HISN1A, ATP phosphoribosyltransferase 1, chloroplastic in Arabidopsis thaliana

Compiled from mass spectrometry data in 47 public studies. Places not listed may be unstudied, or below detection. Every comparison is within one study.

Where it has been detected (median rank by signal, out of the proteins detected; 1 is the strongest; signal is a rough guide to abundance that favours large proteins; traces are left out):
  whole plant: rank 1200 of 4600 (4 studies, 1000 to 1700)
  shoot: rank 1100 of 4100 (6 studies, 330 to 1300)
  seedling: rank 1100 of 4000 (17 studies, middle half 920 to 1500)
  root: rank 1600 of 6600 (5 studies, 1200 to 3900)
  rosette: rank 1300 of 3800 (3 studies, 660 to 1500)
  leaf: rank 1200 of 3000 (9 studies, middle half 1100 to 1700)
  cell suspension culture: rank 1700 of 4800 (1 study)
  seedling (Arabidopsis thaliana with Actinacidiphila cocklensis): rank 1200 of 2400 (1 study)
  seedling (Arabidopsis thaliana with Actinacidiphila bryophytorum): rank 1300 of 2400 (1 study)
  leaf epidermis: rank 2300 of 3700 (1 study)
  cultured cells: rank 2700 of 5100 (2 studies, 2100 to 3400)
  leaf epidermis (Arabidopsis thaliana with Fusarium graminearum): rank 2500 of 3600 (1 study)
  seed: rank 4900 of 7800 (1 study)

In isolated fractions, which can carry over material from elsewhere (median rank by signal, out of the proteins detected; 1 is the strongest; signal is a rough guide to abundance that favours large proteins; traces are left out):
  cell suspension culture, soluble fraction: rank 400 of 6000 (1 study)

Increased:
  leaves of hydroponically grown Arabidopsis thaliana plants carrying dexamethasone-inducible Agrobacterium ipt (DEX:IPT) | cold (5 °C, 7 days) in the dark vs 20 °C at standard light, both with dexamethasone | 2.1-fold
  seedlings of Arabidopsis thaliana Col-0 | clpc1 mutant vs wild type | 2.1-fold (n=3)
  seedlings of Arabidopsis thaliana Col-0 | gun1-101 clpc1 double mutant (20 days) vs wild type (11 days) | 1.8-fold (n=3)
  whole seedlings of Arabidopsis thaliana Col-0 grown 3 days in the dark | 24 h white light vs 0 h (etiolated) | 2.1-fold (n=3)
  whole seedlings of Arabidopsis thaliana Col-0 grown 3 days in the dark | 48 h white light vs 0 h (etiolated) | 3.2-fold (n=3)
  whole seedlings of Arabidopsis thaliana Col-0 grown 3 days in the dark | 72 h white light vs 0 h (etiolated) | 3.1-fold (n=3)
  whole seedlings of Arabidopsis thaliana Col-0 grown 3 days in the dark | 96 h white light vs 0 h (etiolated) | 4.2-fold (n=3)
  Arabidopsis thaliana cell suspension cultures | light-grown vs dark-grown | 1.6-fold (n=4)

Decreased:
  Arabidopsis thaliana suspension cell cultures | phosphate vs phosphate-starved | 1.6-fold (n=4)
  rosette leaves of hydroponically grown Arabidopsis thaliana Col-0 plants | iron deficiency vs control | 1.7-fold (n=4)
  leaves of 28-day-old Arabidopsis thaliana plants | pNHP2 line vs wild type | 1.7-fold (n=3)
  seedlings of Arabidopsis thaliana Col-0 | 150 mM NaCl for 2 days vs untreated, in Col-0 | 1.6-fold (n=3)
  6-day-old Arabidopsis thaliana gun1-102 mutant seedlings | lincomycin vs untreated, in gun1-102 mutant | 2.1-fold (n=3)
  Arabidopsis thaliana Col-0 plants | carbon starvation vs control with carbon | 3-fold (n=4)
  Arabidopsis thaliana Col-0 plants | nitrogen starvation vs control with nitrogen | 2.2-fold (n=4)
  Arabidopsis thaliana plants | carbon starvation vs control with carbon, in atg5 knockout | 3.4-fold (n=4)
  Arabidopsis thaliana plants | nitrogen starvation vs control with nitrogen, in atg5 knockout | 3.5-fold (n=4); this study has 4 more such comparisons

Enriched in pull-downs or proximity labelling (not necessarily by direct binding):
  streptavidin pull-downs from roots of Arabidopsis thaliana seedlings fed biotin | CASP1-TurboID vs cytosolic TurboID | quantified only in CASP1-TurboID (n=3)
  streptavidin pull-downs from roots of Arabidopsis thaliana seedlings fed biotin | CASP1-TurboID vs plasma membrane TurboID (SYP122) | quantified only in CASP1-TurboID (n=3)